**ZEAMMB73_Zm00001d031556, AIR12, Zea mays**

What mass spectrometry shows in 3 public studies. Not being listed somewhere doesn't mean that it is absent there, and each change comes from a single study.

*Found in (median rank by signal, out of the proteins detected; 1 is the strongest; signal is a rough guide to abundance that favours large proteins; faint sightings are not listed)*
* root (Zea mays with Herbaspirillum seropedicae)	rank 350 of 1000 (1 study)

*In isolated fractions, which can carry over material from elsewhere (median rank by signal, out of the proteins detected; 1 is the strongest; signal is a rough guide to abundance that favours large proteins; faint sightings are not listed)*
* root apoplast, apoplastic fluid	rank 130 of 1200 (1 study)
* leaf, depleted of abundant proteins	rank 540 of 2100 (1 study)

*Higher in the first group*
* RuBisCO-depleted leaf extracts of maize inbred B73; drought (10 days) vs well-watered, in inbred B73: 2× (n=3)